== Spent medium of the mouse gut isolate Enterococcus faecalis versus sterile broth ==

Enterococcus faecalis, a lactic acid bacterium from the mouse intestine, was grown anaerobically in enriched brain heart infusion broth to early plateau phase. The broth contained cysteine, sulfide, hemin, menadione and mucin. Its cell-free supernatant was compared with the same broth left uninoculated, so compounds higher in the culture were released or made by the bacterium and lower ones were consumed.

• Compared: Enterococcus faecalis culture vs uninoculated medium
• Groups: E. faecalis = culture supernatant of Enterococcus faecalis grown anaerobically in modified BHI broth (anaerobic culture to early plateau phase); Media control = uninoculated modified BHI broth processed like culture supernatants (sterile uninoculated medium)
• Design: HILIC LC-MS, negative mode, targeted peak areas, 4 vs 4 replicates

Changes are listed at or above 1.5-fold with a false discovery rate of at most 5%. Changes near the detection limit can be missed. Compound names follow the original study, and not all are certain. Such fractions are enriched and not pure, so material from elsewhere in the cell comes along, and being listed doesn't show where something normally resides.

Of 109 compounds tested, 22 were higher and 25 lower in “E. faecalis” than in “Media control”.

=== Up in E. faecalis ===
Glutathione: 84×, 4/4 agree; Glutamine: 82×, 4/4 agree; Cysteine: 24×, 4/4 agree; N-Acetylcysteine: 21×, 4/4 agree; N-Acetylleucine: 4.6×, 4/4 agree; Guanine: 3.9×, 4/4 agree; Thymine: 3.2×, 4/4 agree; Citrulline: 3×, 4/4 agree; 10-Hydroxydecanoic acid: 2.5×, 4/4 agree; dCMP: 2.3×, 4/4 agree; Glucose 6-phosphate: 2.3×, 3/3 agree; N-Acetylaspartic acid: 2.2×, 4/4 agree; Hypoxanthine: 2×, 4/4 agree; IMP: 1.9×, 4/4 agree; Pyroglutamic acid: 1.9×, 4/4 agree.
Succinic acid: 1.8×, 4/4 agree; Proline: 1.6×, 4/4 agree; Glutamic acid: 1.6×, 4/4 agree; Riboflavin: 1.5×, 4/4 agree; 4-Hydroxybenzoic acid: 1.5×, 4/4 agree; Aspartic acid: 1.5×, 4/4 agree; AMP: 1.5×, 4/4 agree.

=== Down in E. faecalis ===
Adenosine: 380×, 4/4 agree; Arginine: 240×, 4/4 agree; Uridine: 240×, 4/4 agree; Inosine: 120×, 4/4 agree; Fumaric acid: 89×, 4/4 agree; Guanosine: 76×, 4/4 agree; Thymidine: 22×, 3/3 agree; Serine: 19×, 4/4 agree; Xanthosine: 18×, 4/4 agree; Ketoleucine: 16×, 4/4 agree; 3-Methyl-2-oxovaleric acid: 9×, 4/4 agree; Deoxyuridine: 5.4×, 4/4 agree; Pantothenic acid: 3.1×, 4/4 agree; Ribose: 2.8×, 4/4 agree; Maleamic acid: 2.7×, 4/4 agree; Cytidine: 2.5×, 4/4 agree; Pterin: 2.5×, 4/4 agree; Indoxyl sulfate: 2.3×, 4/4 agree; Nicotinic acid: 2.3×, 4/4 agree; Dihydroorotic acid: 2×, 4/4 agree; Adenine: 1.8×, 4/4 agree; Biotin: 1.8×, 4/4 agree; Xanthine: 1.7×, 4/4 agree; Hippuric acid: 1.6×, 4/4 agree.

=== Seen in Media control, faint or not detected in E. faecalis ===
Orotic acid: 4/4 replicates.

Arginine fell sharply while citrulline rose, which fits the arginine deiminase pathway that enterococci use to make ATP and ammonia. Adenosine, uridine, inosine and guanosine were largely used up, while glutamine, glutathione and cysteine accumulated.